**XKR7 – XK-related protein 7 in Homo sapiens [Q5GH72]**

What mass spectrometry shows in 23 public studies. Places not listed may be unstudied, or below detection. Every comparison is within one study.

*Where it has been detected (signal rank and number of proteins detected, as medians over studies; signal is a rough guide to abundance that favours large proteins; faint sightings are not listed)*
• cerebellum	rank 1800 of 2900 (1 study)
• iPSC-derived neurons	rank 2900 of 6900 (5 studies, 2600 to 4300)
• medulloblastoma tumor	rank 3600 of 8300 (1 study)
• iPSC-derived cortical neurons	rank 2800 of 4600 (1 study)
• medulloblastoma	rank 3800 of 7700 (2 studies, 3500 to 4100)
• induced neurons	rank 3800 of 7600 (3 studies, 3300 to 5400)
• iPSC-derived dopaminergic neurons	rank 4400 of 8800 (1 study)
• iPSC-derived neural cells	rank 4600 of 8300 (1 study)
• prefrontal cortex	rank 5900 of 8500 (1 study)

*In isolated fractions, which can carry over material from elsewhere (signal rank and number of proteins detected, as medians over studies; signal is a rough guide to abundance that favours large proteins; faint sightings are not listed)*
• neuroblastoma xenograft, plasma membrane	rank 880 of 4400 (1 study)
• NBL-S cells, plasma membrane	rank 1300 of 4800 (1 study)
• NGP cells, plasma membrane	rank 1500 of 5500 (1 study)

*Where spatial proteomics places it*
• plasma membrane	iNeurons

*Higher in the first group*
• cortical organoids (BrainPhys medium) vs undifferentiated iPSCs — 10-week cortical organoids differentiated from human induced pluripotent stem cells vs human induced pluripotent stem cells (UCLiOO017-A-1 line) — quantified only in BrainPhys organoid (n=3)
• day 4 vs day 0 of neuronal differentiation — H9 human embryonic stem cells differentiating into induced neurons by NGN2 induction — 6.4-fold (n=2)
• day 6 vs day 0 of neuronal differentiation — H9 human embryonic stem cells differentiating into induced neurons by NGN2 induction — 15-fold (n=2)
• day 8 vs day 0 of neuronal differentiation — H9 human embryonic stem cells differentiating into induced neurons by NGN2 induction — 23-fold (n=2)
• day 10 vs day 0 of neuronal differentiation — H9 human embryonic stem cells differentiating into induced neurons by NGN2 induction — 39-fold (n=2); this study has 2 more such comparisons
• 9 days of differentiation vs undifferentiated iPSCs — human iPSC-derived NGN2-induced glial-free excitatory neurons (igNeurons) differentiated from iPSCs — quantified only in Day 9 (n=3)
• day 40 neurons vs undifferentiated iPSCs — human iPSC-derived NGN2-induced glial-free excitatory neurons (igNeurons) differentiated from iPSCs — quantified only in Day 40 (n=3)
• day 7 of neuronal induction vs undifferentiated iPSCs — human iPSC-derived cells carrying doxycycline-inducible NGN2, cultured feeder-free — quantified only in Day 7 neurons (n=3)
• day 14 of neuronal induction vs undifferentiated iPSCs — human iPSC-derived cells carrying doxycycline-inducible NGN2, cultured feeder-free — quantified only in Day 14 neurons (n=3)
• day 3 of neuronal differentiation vs undifferentiated iPSCs — human KOLF2.1J iPSCs differentiated into neurons in culture — 11-fold (n=5)
• day 7 of neuronal differentiation vs undifferentiated iPSCs — human KOLF2.1J iPSCs differentiated into neurons in culture — 60-fold (n=5)
• day 10 of neuronal differentiation vs undifferentiated iPSCs — human KOLF2.1J iPSCs differentiated into neurons in culture — 56-fold (n=5)
• day 14 of neuronal differentiation vs undifferentiated iPSCs — human KOLF2.1J iPSCs differentiated into neurons in culture — 59-fold (n=5); this study has 2 more such comparisons
• retinoic acid in 10% FBS for 6 days vs undifferentiated — human SH-SY5Y neuroblastoma cells — 2.4-fold (n=3)
• retinoic acid in 3% FBS for 6 days vs undifferentiated — human SH-SY5Y neuroblastoma cells — 2.1-fold (n=3)
• day 90 vs day 60 — intact dorsal forebrain-enriched telencephalic organoids grown from human H9 embryonic stem cells — 1.3-fold (n=3)

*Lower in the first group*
• day 1 vs day 0 of neuronal differentiation — H9 human embryonic stem cells differentiating into induced neurons by NGN2 induction — 2.2-fold (n=2)

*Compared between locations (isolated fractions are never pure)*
• neurites vs somata, wild-type ZNF804A — Homo sapiens iPSC-derived cortical neurons — 1.9-fold higher (n=5)

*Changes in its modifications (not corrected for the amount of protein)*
• T558 phosphorylation (Q5GH72): 8 days vs 0 min of differentiation — human pluripotent stem cells differentiating into cerebral organoids — 3.2-fold higher (n=4)